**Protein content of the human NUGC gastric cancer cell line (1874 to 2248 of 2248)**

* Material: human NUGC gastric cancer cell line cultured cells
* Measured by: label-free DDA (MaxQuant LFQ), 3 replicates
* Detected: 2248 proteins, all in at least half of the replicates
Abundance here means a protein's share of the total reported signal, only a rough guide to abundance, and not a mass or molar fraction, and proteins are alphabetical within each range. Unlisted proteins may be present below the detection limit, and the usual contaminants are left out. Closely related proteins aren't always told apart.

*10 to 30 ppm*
* AACS (Acetoacetyl-CoA synthetase) [Q86V21]
* AARSD1 (Alanyl-tRNA editing protein Aarsd1) [Q9BTE6]
* ABCF2 (ATP-binding cassette sub-family F member 2) [Q9UG63]
* ABHD11 (sn-1-specific diacylglycerol lipase ABHD11) [Q8NFV4]
* ABHD12 (Lysophosphatidylserine lipase ABHD12) [Q8N2K0]
* ACAD8 (Isobutyryl-CoA dehydrogenase, mitochondrial) [Q9UKU7]
* ADD1 (Alpha-adducin) [P35611]
* ADI1 (Acireductone dioxygenase) [Q9BV57]
* ADK (Adenosine kinase) [P55263]
* ADRM1 (Proteasomal ubiquitin receptor ADRM1) [Q16186]
* ADSL (Adenylosuccinate lyase) [P30566]
* AKAP12 (A-kinase anchor protein 12) [Q02952]
* AKAP8 (A-kinase anchor protein 8) [O43823]
* ALDH16A1 (Aldehyde dehydrogenase family 16 member A1) [Q8IZ83]
* ALDH3B1/ALDH3B2 (Aldehyde dehydrogenase family 3 member B1) [P43353]
* ALDH5A1 (Succinate-semialdehyde dehydrogenase, mitochondrial) [P51649]
* ALDH6A1 (Methylmalonate-semialdehyde/malonate-semialdehyde dehydrogenase [acylating], mitochondrial) [Q02252]
* ALDH7A1 (Alpha-aminoadipic semialdehyde dehydrogenase) [P49419]
* ALDOC (Fructose-bisphosphate aldolase C) [P09972]
* ALG5 (Dolichyl-phosphate beta-glucosyltransferase) [Q9Y673]
* ANAPC7 (Anaphase-promoting complex subunit 7) [Q9UJX3]
* ANKFY1 (Rabankyrin-5) [Q9P2R3]
* ANKRD28 (Serine/threonine-protein phosphatase 6 regulatory ankyrin repeat subunit A) [O15084]
* ANXA10 (Annexin A10) [Q9UJ72]
* ANXA6 (Annexin A6) [P08133]
* AP1S1 (AP-1 complex subunit sigma-1A) [P61966]
* APOO (MICOS complex subunit MIC26) [Q9BUR5]
* APOOL (MICOS complex subunit MIC27) [Q6UXV4]
* ARFGAP1 (ADP-ribosylation factor GTPase-activating protein 1) [Q8N6T3]
* ARHGEF16 (Rho guanine nucleotide exchange factor 16) [Q5VV41]
* ARHGEF2 (Rho guanine nucleotide exchange factor 2) [Q92974]
* ARMT1 (Damage-control phosphatase ARMT1) [Q9H993]
* ASAP2 (Arf-GAP with SH3 domain, ANK repeat and PH domain-containing protein 2) [O43150]
* ATG3 (Ubiquitin-like-conjugating enzyme ATG3) [Q9NT62]
* ATP6V1G1 (V-type proton ATPase subunit G 1) [O75348]
* AVL9 (Late secretory pathway protein AVL9 homolog) [Q8NBF6]
* BABAM2 (BRISC and BRCA1-A complex member 2) [Q9NXR7]
* BAZ1B (Tyrosine-protein kinase BAZ1B) [Q9UIG0]
* BCKDHA (2-oxoisovalerate dehydrogenase subunit alpha, mitochondrial) [P12694]
* BIN1 (Myc box-dependent-interacting protein 1) [O00499]
* BMS1 (Ribosome biogenesis protein BMS1 homolog) [Q14692]
* BRAT1 (Integrator complex assembly factor BRAT1) [Q6PJG6]
* BUD31 (Protein BUD31 homolog) [P41223]
* BYSL (Bystin) [Q13895]
* C11orf98 (Uncharacterized protein C11orf98) [E9PRG8]
* C8orf33 (UPF0488 protein C8orf33) [Q9H7E9]
* CAB39 (Calcium-binding protein 39) [Q9Y376]
* CAPG (Macrophage-capping protein) [P40121]
* CARMIL1 (F-actin-uncapping protein LRRC16A) [Q5VZK9]
* CASP3 (Caspase-3) [P42574]
* CASP6 (Caspase-6) [P55212]
* CBS (Cystathionine beta-synthase) [P35520]
* CCDC137 (Coiled-coil domain-containing protein 137) [Q6PK04]
* CCDC51 (Mitochondrial potassium channel) [Q96ER9]
* CD151 (CD151 antigen) [P48509]
* CDC42EP4 (Cdc42 effector protein 4) [Q9H3Q1]
* CDC73 (Parafibromin) [Q6P1J9]
* CDK2 (Cyclin-dependent kinase 2) [P24941]
* CDK4 (Cyclin-dependent kinase 4) [P11802]
* CDK5RAP3 (CDK5 regulatory subunit-associated protein 3) [Q96JB5]
* CDK6 (Cyclin-dependent kinase 6) [Q00534]
* CIAO1 (Probable cytosolic iron-sulfur protein assembly protein CIAO1) [O76071]
* CISD2 (CDGSH iron-sulfur domain-containing protein 2) [Q8N5K1]
* CLPP (ATP-dependent Clp protease proteolytic subunit, mitochondrial) [Q16740]
* CLPTM1 (Putative lipid scramblase CLPTM1) [O96005]
* CNOT11 (CCR4-NOT transcription complex subunit 11) [Q9UKZ1]
* CNOT9 (CCR4-NOT transcription complex subunit 9) [Q92600]
* COPG2 (Coatomer subunit gamma-2) [Q9UBF2]
* CPD (Carboxypeptidase D) [O75976]
* CSK (Tyrosine-protein kinase CSK) [P41240]
* CSNK2A2 (Casein kinase II subunit alpha') [P19784]
* CSNK2B (Casein kinase II subunit beta) [P67870]
* CSTF3 (Cleavage stimulation factor subunit 3) [Q12996]
* CTNNBL1 (Beta-catenin-like protein 1) [Q8WYA6]
* CUL1 (Cullin-1) [Q13616]
* CYP4F11/CYP4F12 (Cytochrome P450 4F11) [Q9HBI6]
* CYP51A1 (Lanosterol 14-alpha demethylase) [Q16850]
* DCPS (m7GpppX diphosphatase) [Q96C86]
* DCTN4 (Dynactin subunit 4) [Q9UJW0]
* DDB2 (DNA damage-binding protein 2) [Q92466]
* DDX24 (ATP-dependent RNA helicase DDX24) [Q9GZR7]
* DDX55 (ATP-dependent RNA helicase DDX55) [Q8NHQ9]
* DECR2 (Peroxisomal 2,4-dienoyl-CoA reductase [(3E)-enoyl-CoA-producing]) [Q9NUI1]
* DERL1 (Derlin-1) [Q9BUN8]
* DHRS11 (Dehydrogenase/reductase SDR family member 11) [Q6UWP2]
* DHRS7 (Dehydrogenase/reductase SDR family member 7) [Q9Y394]
* DHRS7B (Dehydrogenase/reductase SDR family member 7B) [Q6IAN0]
* DHX36 (ATP-dependent DNA/RNA helicase DHX36) [Q9H2U1]
* DIMT1 (Dimethyladenosine transferase) [Q9UNQ2]
* DNAJC9 (DnaJ homolog subfamily C member 9) [Q8WXX5]
* DSG2 (Desmoglein-2) [Q14126]
* DYNC1LI2 (Cytoplasmic dynein 1 light intermediate chain 2) [O43237]
* DYNLRB1/DYNLRB2 (Dynein light chain roadblock-type 1) [Q9NP97]
* ECSIT (Evolutionarily conserved signaling intermediate in Toll pathway, mitochondrial) [Q9BQ95]
* EIF2AK2 (Interferon-induced, double-stranded RNA-activated protein kinase) [P19525]
* EPB41L1 (Band 4.1-like protein 1) [Q9H4G0]
* EPB41L2 (Band 4.1-like protein 2) [O43491]
* ERAP1 (Endoplasmic reticulum aminopeptidase 1) [Q9NZ08]
* ERGIC1 (Endoplasmic reticulum-Golgi intermediate compartment protein 1) [Q969X5]
* ETFDH (Electron transfer flavoprotein-ubiquinone oxidoreductase, mitochondrial) [Q16134]
* EXOSC6 (Exosome complex component MTR3) [Q5RKV6]
* EXOSC9 (Exosome complex component RRP45) [Q06265]
* FADD (FAS-associated death domain protein) [Q13158]
* FAM3C (Protein FAM3C) [Q92520]
* FAM91A1 (Protein FAM91A1) [Q658Y4]
* FERMT3 (Fermitin family homolog 3) [Q86UX7]
* FKBP15 (FK506-binding protein 15) [Q5T1M5]
* FKBP9 (Peptidyl-prolyl cis-trans isomerase FKBP9) [O95302]
* FXR2 (RNA-binding protein FXR2) [P51116]
* GAA (Lysosomal alpha-glucosidase) [P10253]
* GAK (Cyclin-G-associated kinase) [O14976]
* GAR1 (H/ACA ribonucleoprotein complex subunit 1) [Q9NY12]
* GEMIN5 (Gem-associated protein 5) [Q8TEQ6]
* GGT2P/GGT3P/GGT1 (Inactive glutathione hydrolase 2) [P36268]
* GLA (Alpha-galactosidase A) [P06280]
* GMPPB (Mannose-1-phosphate guanylyltransferase catalytic subunit beta) [Q9Y5P6]
* GNAI3 (Guanine nucleotide-binding protein G(i) subunit alpha-3) [P08754]
* GNG12 (Guanine nucleotide-binding protein G(I)/G(S)/G(O) subunit gamma-12) [Q9UBI6]
* GOLGA2 (Golgin subfamily A member 2) [Q08379]
* GPD1L (Glycerol-3-phosphate dehydrogenase 1-like protein) [Q8N335]
* GPHN (Gephyrin) [Q9NQX3]
* GRB7 (Growth factor receptor-bound protein 7) [Q14451]
* GTF3C2 (General transcription factor 3C polypeptide 2) [Q8WUA4]
* GTF3C4 (General transcription factor 3C polypeptide 4) [Q9UKN8]
* GTF3C5 (General transcription factor 3C polypeptide 5) [Q9Y5Q8]
* GYG1 (Glycogenin-1) [P46976]
* HDHD3 (Haloacid dehalogenase-like hydrolase domain-containing protein 3) [Q9BSH5]
* HEBP1 (Heme-binding protein 1) [Q9NRV9]
* HEBP2 (Heme-binding protein 2) [Q9Y5Z4]
* HID1 (Protein HID1) [Q8IV36]
* HNF1B (Hepatocyte nuclear factor 1-beta) [P35680]
* HNMT (Histamine N-methyltransferase) [P50135]
* HOOK1 (Protein Hook homolog 1) [Q9UJC3]
* HSD17B11 (Estradiol 17-beta-dehydrogenase 11) [Q8NBQ5]
* HSPA14 (Heat shock 70 kDa protein 14) [Q0VDF9]
* HTRA2 (Serine protease HTRA2, mitochondrial) [O43464]
* IAH1 (Isoamyl acetate-hydrolyzing esterase 1 homolog) [Q2TAA2]
* IFI35 (Interferon-induced 35 kDa protein) [P80217]
* IPO11 (Importin-11) [Q9UI26]
* IQGAP3 (Ras GTPase-activating-like protein IQGAP3) [Q86VI3]
* IRF2BP1 (Interferon regulatory factor 2-binding protein 1) [Q8IU81]
* ITGA3 (Integrin alpha-3) [P26006]
* ITPK1 (Inositol-tetrakisphosphate 1-kinase) [Q13572]
* JMJD6 (Bifunctional arginine demethylase and lysyl-hydroxylase JMJD6) [Q6NYC1]
* KDM1A (Lysine-specific histone demethylase 1A) [O60341]
* KDM2A (Lysine-specific demethylase 2A) [Q9Y2K7]
* KIFBP (KIF-binding protein) [Q96EK5]
* KLC2 (Kinesin light chain 2) [Q9H0B6]
* L2HGDH (L-2-hydroxyglutarate dehydrogenase, mitochondrial) [Q9H9P8]
* LAMTOR2 (Ragulator complex protein LAMTOR2) [Q9Y2Q5]
* LANCL2 (LanC-like protein 2) [Q9NS86]
* LARP4 (La-related protein 4) [Q71RC2]
* LARP7 (La-related protein 7) [Q4G0J3]
* LCLAT1 (Lysocardiolipin acyltransferase 1) [Q6UWP7]
* LEMD2 (LEM domain-containing protein 2) [Q8NC56]
* LEMD3 (Inner nuclear membrane protein Man1) [Q9Y2U8]
* LRRC1 (Leucine-rich repeat-containing protein 1) [Q9BTT6]
* LRRC40 (Leucine-rich repeat-containing protein 40) [Q9H9A6]
* LSM12 (Protein LSM12) [Q3MHD2]
* LSM4 (U6 snRNA-associated Sm-like protein LSm4) [Q9Y4Z0]
* LUC7L (Putative RNA-binding protein Luc7-like 1) [Q9NQ29]
* LYPLAL1 (Lysophospholipase-like protein 1) [Q5VWZ2]
* MAIP1 (m-AAA protease-interacting protein 1, mitochondrial) [Q8WWC4]
* MAP2K2 (Dual specificity mitogen-activated protein kinase kinase 2) [P36507]
* MARCKS (Myristoylated alanine-rich C-kinase substrate) [P29966]
* MARS2 (Methionine--tRNA ligase, mitochondrial) [Q96GW9]
* MBOAT7 (Membrane-bound acylglycerophosphatidylinositol O-acyltransferase MBOAT7) [Q96N66]
* METTL1 (tRNA (guanine-N(7)-)-methyltransferase) [Q9UBP6]
* MOB1A/MOB1B (MOB kinase activator 1A) [Q9H8S9]
* MOV10 (Helicase MOV-10) [Q9HCE1]
* MPHOSPH10 (U3 small nucleolar ribonucleoprotein protein MPP10) [O00566]
* MRI1 (Methylthioribose-1-phosphate isomerase) [Q9BV20]
* MRPL14 (Large ribosomal subunit protein uL14m) [Q6P1L8]
* MRPL15 (Large ribosomal subunit protein uL15m) [Q9P015]
* MRPL23 (Large ribosomal subunit protein uL23m) [Q16540]
* MRPL24 (Large ribosomal subunit protein uL24m) [Q96A35]
* MRPL3 (Large ribosomal subunit protein uL3m) [P09001]
* MRPL46 (Large ribosomal subunit protein mL46) [Q9H2W6]
* MRPS2 (Small ribosomal subunit protein uS2m) [Q9Y399]
* MRPS23 (Small ribosomal subunit protein mS23) [Q9Y3D9]
* MRPS9 (Small ribosomal subunit protein uS9m) [P82933]
* MSH2 (DNA mismatch repair protein Msh2) [P43246]
* MT-ND5 (NADH-ubiquinone oxidoreductase chain 5) [P03915]
* MTA1 (Metastasis-associated protein MTA1) [Q13330]
* MTPAP (Poly(A) RNA polymerase, mitochondrial) [Q9NVV4]
* MTX1 (Metaxin-1) [Q13505]
* MYH10 (Myosin-10) [P35580]
* MYO1B (Unconventional myosin-Ib) [O43795]
* MYO5B (Unconventional myosin-Vb) [Q9ULV0]
* NAA25 (N-alpha-acetyltransferase 25, NatB auxiliary subunit) [Q14CX7]
* NAGK (N-acetyl-D-glucosamine kinase) [Q9UJ70]
* NCAPD2 (Condensin complex subunit 1) [Q15021]
* NCAPH (Condensin complex subunit 2) [Q15003]
* NDUFV2 (NADH dehydrogenase [ubiquinone] flavoprotein 2, mitochondrial) [P19404]
* NEK9 (Serine/threonine-protein kinase Nek9) [Q8TD19]
* NELFCD (Negative elongation factor C/D) [Q8IXH7]
* NFKB1 (Nuclear factor NF-kappa-B p105 subunit) [P19838]
* NFS1 (Cysteine desulfurase) [Q9Y697]
* NFU1 (NFU1 iron-sulfur cluster scaffold homolog, mitochondrial) [Q9UMS0]
* NGDN (Neuroguidin) [Q8NEJ9]
* NHLRC2 (NHL repeat-containing protein 2) [Q8NBF2]
* NIP7 (60S ribosome subunit biogenesis protein NIP7 homolog) [Q9Y221]
* NLE1 (Notchless protein homolog 1) [Q9NVX2]
* NMI (N-myc-interactor) [Q13287]
* NOB1 (RNA-binding protein NOB1) [Q9ULX3]
* NOL6 (Nucleolar protein 6) [Q9H6R4]
* NOL9 (Polynucleotide 5'-hydroxyl-kinase NOL9) [Q5SY16]
* NOP14 (Nucleolar protein 14) [P78316]
* NOP16 (Nucleolar protein 16) [Q9Y3C1]
* NOP9 (Nucleolar protein 9) [Q86U38]
* NT5DC1 (5'-nucleotidase domain-containing protein 1) [Q5TFE4]
* NTPCR (Cancer-related nucleoside-triphosphatase) [Q9BSD7]
* NUDCD2 (NudC domain-containing protein 2) [Q8WVJ2]
* NUDT2 (Bis(5'-nucleosyl)-tetraphosphatase [asymmetrical]) [P50583]
* NUFIP2 (FMR1-interacting protein NUFIP2) [Q7Z417]
* NUP107 (Nuclear pore complex protein Nup107) [P57740]
* NUP188 (Nucleoporin NUP188) [Q5SRE5]
* NUP37 (Nucleoporin Nup37) [Q8NFH4]
* NUP43 (Nucleoporin Nup43) [Q8NFH3]
* NUP85 (Nuclear pore complex protein Nup85) [Q9BW27]
* OCIAD2 (OCIA domain-containing protein 2) [Q56VL3]
* ODR4 (Protein odr-4 homolog) [Q5SWX8]
* OGFR (Opioid growth factor receptor) [Q9NZT2]
* OSBPL3 (Oxysterol-binding protein-related protein 3) [Q9H4L5]
* OSBPL8 (Oxysterol-binding protein-related protein 8) [Q9BZF1]
* OXA1L (Mitochondrial inner membrane protein OXA1L) [Q15070]
* PAK1 (Serine/threonine-protein kinase PAK 1) [Q13153]
* PAXX (Protein PAXX) [Q9BUH6]
* PDLIM7 (PDZ and LIM domain protein 7) [Q9NR12]
* PIN1 (Peptidyl-prolyl cis-trans isomerase NIMA-interacting 1) [Q13526]
* PLEKHA5 (Pleckstrin homology domain-containing family A member 5) [Q9HAU0]
* PLOD3 (Multifunctional procollagen lysine hydroxylase and glycosyltransferase LH3) [O60568]
* POLD2 (DNA polymerase delta subunit 2) [P49005]
* POLR1A (DNA-directed RNA polymerase I subunit RPA1) [O95602]
* POLR2C (DNA-directed RNA polymerase II subunit RPB3) [P19387]
* PPIG (Peptidyl-prolyl cis-trans isomerase G) [Q13427]
* PPM1B (Protein phosphatase 1B) [O75688]
* PPP2R5D (Serine/threonine-protein phosphatase 2A 56 kDa regulatory subunit delta isoform) [Q14738]
* PPP4R3A (Serine/threonine-protein phosphatase 4 regulatory subunit 3A) [Q6IN85]
* PPT1 (Palmitoyl-protein thioesterase 1) [P50897]
* PRCC (Proline-rich protein PRCC) [Q92733]
* PRKAG1 (5'-AMP-activated protein kinase subunit gamma-1) [P54619]
* PRKCI (Protein kinase C iota type) [P41743]
* PRPSAP2 (Phosphoribosyl pyrophosphate synthase-associated protein 2) [O60256]
* PRRC1 (Protein PRRC1) [Q96M27]
* PSMB9 (Proteasome subunit beta type-9) [P28065]
* PSMD9 (26S proteasome non-ATPase regulatory subunit 9) [O00233]
* PSME4 (Proteasome activator complex subunit 4) [Q14997]
* PSMG1 (Proteasome assembly chaperone 1) [O95456]
* PSMG3 (Proteasome assembly chaperone 3) [Q9BT73]
* PTER (N-acetyltaurine hydrolase) [Q96BW5]
* PTGR3 (Prostaglandin reductase 3) [Q8N4Q0]
* PTPMT1 (Phosphatidylglycerophosphatase and protein-tyrosine phosphatase 1) [Q8WUK0]
* PTPN1 (Tyrosine-protein phosphatase non-receptor type 1) [P18031]
* PUS7 (Pseudouridylate synthase 7 homolog) [Q96PZ0]
* RAB5B (Ras-related protein Rab-5B) [P61020]
* RABGGTA (Geranylgeranyl transferase type-2 subunit alpha) [Q92696]
* RABL6 (Rab-like protein 6) [Q3YEC7]
* RAD23A (UV excision repair protein RAD23 homolog A) [P54725]
* RANBP3 (Ran-binding protein 3) [Q9H6Z4]
* RAP1A (Ras-related protein Rap-1A) [P62834]
* RBM28 (RNA-binding protein 28) [Q9NW13]
* RBM3 (RNA-binding protein 3) [P98179]
* RDH14 (Retinol dehydrogenase 14) [Q9HBH5]
* RELCH (RAB11-binding protein RELCH) [Q9P260]
* RFC3 (Replication factor C subunit 3) [P40938]
* RMDN3 (Regulator of microtubule dynamics protein 3) [Q96TC7]
* RNASET2 (Ribonuclease T2) [O00584]
* RNF13 (E3 ubiquitin-protein ligase RNF13) [O43567]
* RO60 (RNA-binding protein RO60) [P10155]
* RPA2 (Replication protein A 32 kDa subunit) [P15927]
* RPF2 (Ribosome production factor 2 homolog) [Q9H7B2]
* RPL36AL/RPL36A (Ribosomal protein eL42-like) [Q969Q0]
* RPS6KB1 (Ribosomal protein S6 kinase beta-1) [P23443]
* RRP8 (Ribosomal RNA-processing protein 8) [O43159]
* RTRAF (RNA transcription, translation and transport factor protein) [Q9Y224]
* SAP18 (Histone deacetylase complex subunit SAP18) [O00422]
* SCAMP1 (Secretory carrier-associated membrane protein 1) [O15126]
* SCAMP2 (Secretory carrier-associated membrane protein 2) [O15127]
* SCARB2 (Lysosome membrane protein 2) [Q14108]
* SEC11A (Signal peptidase complex catalytic subunit SEC11A) [P67812]
* SEC24A (Protein transport protein Sec24A) [O95486]
* SEC24B (Protein transport protein Sec24B) [O95487]
* SEC61G (Protein transport protein Sec61 subunit gamma) [P60059]
* SGPL1 (Sphingosine-1-phosphate lyase 1) [O95470]
* SH3GLB1 (Endophilin-B1) [Q9Y371]
* SLC25A12 (Electrogenic aspartate/glutamate antiporter SLC25A12, mitochondrial) [O75746]
* SLC25A19 (Mitochondrial thiamine pyrophosphate carrier) [Q9HC21]
* SLC44A1 (Choline transporter-like protein 1) [Q8WWI5]
* SLC4A1AP (Kanadaptin) [Q9BWU0]
* SMARCA4 (SWI/SNF-related matrix-associated actin-dependent regulator of chromatin subfamily A member 4) [P51532]
* SMARCC1 (SWI/SNF complex subunit SMARCC1) [Q92922]
* SMCHD1 (Structural maintenance of chromosomes flexible hinge domain-containing protein 1) [A6NHR9]
* SNX1 (Sorting nexin-1) [Q13596]
* SNX17 (Sorting nexin-17) [Q15036]
* SNX2 (Sorting nexin-2) [O60749]
* SNX6 (Sorting nexin-6) [Q9UNH7]
* SOAT1 (Sterol O-acyltransferase 1) [P35610]
* SPAG9 (C-Jun-amino-terminal kinase-interacting protein 4) [O60271]
* SPOUT1 (28S rRNA (uridine-N(3))-methyltransferase) [Q5T280]
* SREK1 (Splicing regulatory glutamine/lysine-rich protein 1) [Q8WXA9]
* SRI (Sorcin) [P30626]
* SRP14 (Signal recognition particle 14 kDa protein) [P37108]
* STAG2 (Cohesin subunit SA-2) [Q8N3U4]
* STAMBP (STAM-binding protein) [O95630]
* STK26 (Serine/threonine-protein kinase 26) [Q9P289]
* STRBP (Spermatid perinuclear RNA-binding protein) [Q96SI9]
* STRN (Striatin) [O43815]
* SULT2B1 (Sulfotransferase 2B1) [O00204]
* SUN2 (SUN domain-containing protein 2) [Q9UH99]
* SURF1 (Surfeit locus protein 1) [Q15526]
* TARS2 (Threonine--tRNA ligase, mitochondrial) [Q9BW92]
* TAX1BP3 (Tax1-binding protein 3) [O14907]
* TBC1D15 (TBC1 domain family member 15) [Q8TC07]
* TBCB (Tubulin-folding cofactor B) [Q99426]
* TBCD (Tubulin-specific chaperone D) [Q9BTW9]
* TBL2 (Transducin beta-like protein 2) [Q9Y4P3]
* TEX10 (Testis-expressed protein 10) [Q9NXF1]
* TFCP2 (Alpha-globin transcription factor CP2) [Q12800]
* TGM2 (Protein-glutamine gamma-glutamyltransferase 2) [P21980]
* THOC3 (THO complex subunit 3) [Q96J01]
* THYN1 (Thymocyte nuclear protein 1) [Q9P016]
* TIMM13 (Mitochondrial import inner membrane translocase subunit Tim13) [Q9Y5L4]
* TMEM263 (Transmembrane protein 263) [Q8WUH6]
* TMEM33 (Transmembrane protein 33) [P57088]
* TOM1 (Target of Myb1 membrane trafficking protein) [O60784]
* TPX2 (Targeting protein for Xklp2) [Q9ULW0]
* TRAF2 (TNF receptor-associated factor 2) [Q12933]
* TRAM1 (Translocating chain-associated membrane protein 1) [Q15629]
* TRIP13 (Pachytene checkpoint protein 2 homolog) [Q15645]
* TTN (Titin) [Q8WZ42]
* TUBGCP2 (Gamma-tubulin complex component 2) [Q9BSJ2]
* UAP1 (UDP-N-acetylhexosamine pyrophosphorylase) [Q16222]
* UBE3A (Ubiquitin-protein ligase E3A) [Q05086]
* UBE4A (Ubiquitin conjugation factor E4 A) [Q14139]
* UBLCP1 (Ubiquitin-like domain-containing CTD phosphatase 1) [Q8WVY7]
* UCHL5 (Ubiquitin carboxyl-terminal hydrolase isozyme L5) [Q9Y5K5]
* UCK2 (Uridine-cytidine kinase 2) [Q9BZX2]
* UQCC1 (Ubiquinol-cytochrome c reductase complex assembly factor 1) [Q9NVA1]
* UROD (Uroporphyrinogen decarboxylase) [P06132]
* USP15 (Ubiquitin carboxyl-terminal hydrolase 15) [Q9Y4E8]
* USP47 (Ubiquitin carboxyl-terminal hydrolase 47) [Q96K76]
* UTP14A (U3 small nucleolar RNA-associated protein 14 homolog A) [Q9BVJ6]
* UTP6 (U3 small nucleolar RNA-associated protein 6 homolog) [Q9NYH9]
* VPS28 (Vacuolar protein sorting-associated protein 28 homolog) [Q9UK41]
* WASHC2C (WASH complex subunit 2C) [Q9Y4E1]
* WASHC5 (WASH complex subunit 5) [Q12768]
* WDR11 (WD repeat-containing protein 11) [Q9BZH6]
* XAB2 (Pre-mRNA-splicing factor SYF1) [Q9HCS7]
* YME1L1 (ATP-dependent zinc metalloprotease YME1L1) [Q96TA2]
* YTHDF3 (YTH domain-containing family protein 3) [Q7Z739]
* ZC3H15 (Zinc finger CCCH domain-containing protein 15) [Q8WU90]
* ZW10 (Centromere/kinetochore protein zw10 homolog) [O43264]

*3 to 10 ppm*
* ADNP (Activity-dependent neuroprotector homeobox protein) [Q9H2P0]
* ADPRS (ADP-ribosylhydrolase ARH3) [Q9NX46]
* AGO2 (Protein argonaute-2) [Q9UKV8]
* ALOX5 (Polyunsaturated fatty acid 5-lipoxygenase) [P09917]
* ARMC1 (Armadillo repeat-containing protein 1) [Q9NVT9]
* ATP5F1D (ATP synthase F(1) complex subunit delta, mitochondrial) [P30049]
* ATP6AP1 (V-type proton ATPase subunit S1) [Q15904]
* CDC27 (Cell division cycle protein 27 homolog) [P30260]
* CENPV (Centromere protein V) [Q7Z7K6]
* DERL2 (Derlin-2) [Q9GZP9]
* DPP9 (Dipeptidyl peptidase 9) [Q86TI2]
* DPY30 (Protein dpy-30 homolog) [Q9C005]
* ELP1 (Elongator complex protein 1) [O95163]
* INTS14 (Integrator complex subunit 14) [Q96SY0]
* MPDU1 (Mannose-P-dolichol utilization defect 1 protein) [O75352]
* PROM2 (Prominin-2) [Q8N271]
* PRPS1 (Ribose-phosphate pyrophosphokinase 1) [P60891]
* RABGAP1 (Rab GTPase-activating protein 1) [Q9Y3P9]
* RFC1 (Replication factor C subunit 1) [P35251]
* UBR5 (E3 ubiquitin-protein ligase UBR5) [O95071]
* YIPF4 (Protein YIPF4) [Q9BSR8]
* ZBTB7A (Zinc finger and BTB domain-containing protein 7A) [O95365]